# Cadm2 (Cell adhesion molecule 2) in Rattus norvegicus

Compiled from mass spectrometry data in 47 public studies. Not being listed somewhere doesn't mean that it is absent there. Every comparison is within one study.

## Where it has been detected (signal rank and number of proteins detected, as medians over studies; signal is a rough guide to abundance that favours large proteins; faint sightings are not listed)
- frontal cortex — rank 460 of 5800 (2 studies, 240 to 680)
- neocortex — rank 370 of 3300 (1 study)
- hippocampus — rank 410 of 4000 (11 studies, middle half 290 to 610)
- medial amygdala — rank 520 of 4500 (1 study)
- brain — rank 450 of 3300 (8 studies, middle half 390 to 690)
- nucleus accumbens — rank 650 of 5900 (2 studies, 610 to 700)
- medial prefrontal cortex — rank 720 of 4500 (1 study)
- retina — rank 310 of 690 (1 study)
- visual cortex — rank 580 of 1900 (1 study)
- trigeminal ganglion — rank 930 of 4800 (1 study)
- spinal cord — rank 1300 of 5500 (4 studies, 650 to 2800)
- lateral septum — rank 1100 of 3800 (1 study)
- spinal dorsal horn — rank 820 of 1700 (1 study)
- oligodendrocyte precursor cells — rank 1300 of 3400 (1 study)
- cortical neurons — rank 1300 of 3300 (2 studies, 1200 to 1400)
- neurointermediate lobe of pituitary — rank 2400 of 7400 (2 studies, 2100 to 2700)
- cerebellar white matter — rank 2300 of 4900 (1 study)
- cerebellum molecular layer — rank 2500 of 5100 (1 study)
- INS-1E cells — rank 6200 of 10000 (1 study)

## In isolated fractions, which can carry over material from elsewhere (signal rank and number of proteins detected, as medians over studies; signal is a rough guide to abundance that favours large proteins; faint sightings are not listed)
- cortical neurons, cell surface — rank 9 of 830 (1 study)
- hippocampus, synaptoneurosomes — rank 110 of 3800 (1 study)
- hippocampus, synaptosomes — rank 160 of 2100 (1 study)
- frontal cortex, synaptosomes — rank 410 of 6700 (1 study)
- brain, synaptic vesicles — rank 240 of 2300 (2 studies, 190 to 300)
- striatum, membranes — rank 260 of 2400 (1 study)
- prefrontal cortex, synaptosomes — rank 340 of 1800 (1 study)
- cultured neurons, membranes — rank 510 of 2300 (1 study)

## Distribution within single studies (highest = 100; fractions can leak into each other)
- brain 100
- fractions of INS-1E cells: nucleus 100, whole 19, membranes 16

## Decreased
- NHE6 knockout vs wild type, in hippocampus of 8.5-month-old male rats: 1.4x (n=7)

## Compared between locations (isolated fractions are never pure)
- brain vs liver, in Rattus norvegicus: quantified only in brain (n=3)
- nucleus vs total lysate, in Rattus norvegicus INS-1E cells: 4.9x higher (n=3)